== Serum lipids of C57BL/6 mice chronically infected with Toxoplasma gondii, negative-mode LC-MS ==

Adult male C57BL/6 mice were infected intraperitoneally with cysts of the ME49 strain of Toxoplasma gondii. Serum was collected nine weeks later, when the chronic infection had produced cachexia, a sustained inflammatory wasting of muscle and fat. Lipids were analysed by reversed-phase LC-MS in negative ion mode, which favours free fatty acids and anion-forming phospholipids.

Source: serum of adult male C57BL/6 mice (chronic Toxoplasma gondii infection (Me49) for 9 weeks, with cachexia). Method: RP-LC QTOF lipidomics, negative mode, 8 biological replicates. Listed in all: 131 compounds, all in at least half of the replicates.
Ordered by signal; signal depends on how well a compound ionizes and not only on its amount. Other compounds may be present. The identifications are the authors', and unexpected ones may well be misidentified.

FA 18:2
FA 18:1
LPC 16:0
Arachidonic acid
DHA
LPC 18:0
PI 18:0_20:4
LPC 18:2
PC 34:2
Palmitoleic acid
FA 18:3
PC 36:4
PC 36:2
PC 38:6
LPC 18:1
PC 36:3
PC 34:1
Dihomo-gamma-linolenic acid
FA 20:1
LPC 20:4
PC 38:4
LPC 22:6
SM 42:2;O2
EPA
SM 34:1;O2
PC 40:6
PC 36:1
LPE 20:4
PC 38:3
FA 20:2
PC 38:5
LPE 22:6
FA 14:0
Cer 42:2
Cer 42:1;O2
LPE 18:2
LPC 20:3
FA 20:0
SM 40:1;O2
FA 17:0
PC 32:0
FA 20:3
PC 34:3
PC 40:7
Cer 34:1;O2
LPE 16:0
Cer 40:1;O2
GlcCer 42:2
PC 36:5
SM 34:2;O2
LPC 16:1
FA 19:0
FA 17:1
SM 41:1;O2
PC 34:0
FA 15:0
FA 22:1
PC 35:2
PC 40:5
PC 40:8
FA 24:0
PE O-38:6
PE 38:4
SM 40:2;O2
GlcCer 40:1;O2
Cer 41:1;O2
PE P-38:4 or PE O-38:5
PC 37:2
LPC 22:5
GlcCer 42:1;O2
PE O-40:7
FA 22:0
PE O-18:0/22:6
LPC 20:0
FA 14:1
LPC 20:2
Nervonic acid
LPC 20:1
PC 32:1
PE P-36:4 or PE O-36:5
PE O-18:0/20:4
PC P-36:3 or PC O-36:4
PC 40:4
PC P-34:0 or PC O-34:1
PC O-38:5
SM 33:1;O2
SM 36:1;O2
SM 38:1;O2
PC 37:4
Cer 42:0;O2
PE 38:6
GlcCer 14:1;O2/20:0;O
PC 32:2
SM 32:1;O2
PE 36:2
PC 33:2
PE O-36:3
PC 35:1
Cer 34:0;O2
FA 15:1
FA 22:2
Cer 40:2;O2
PE 36:4
Octanoic acid
PC 35:4
PC P-38:3 or PC O-38:4
LPC 14:0
PC P-36:4 or PC O-36:5
PC P-34:1 or PC O-34:2
PC 33:1
SM 34:0
Cer 43:1;O2
PC P-34:2 or PC O-34:3
Cer 38:1
PE 34:2
Cer 40:0;O2 [detected in 7 of 8]
PC O-32:1
PE O-34:2 [detected in 7 of 8]
SM 36:2;O2 [detected in 6 of 8]
PC P-40:3 or PC O-40:4
PE 38:2
PE O-36:2 or PE P-36:1
SM 40:3;O2
PC 34:4
PE 36:3
SM 39:1;O2
SM 36:3;O2
PC P-42:4 or PC O-42:5
PC P-40:4 or PC O-40:5
PC O-34:2
GlcCer 38:1;O2

Linoleic and oleic acid top the ranking, followed by LPC 16:0, arachidonic acid and DHA. This order reflects how well free fatty acids ionize in negative mode.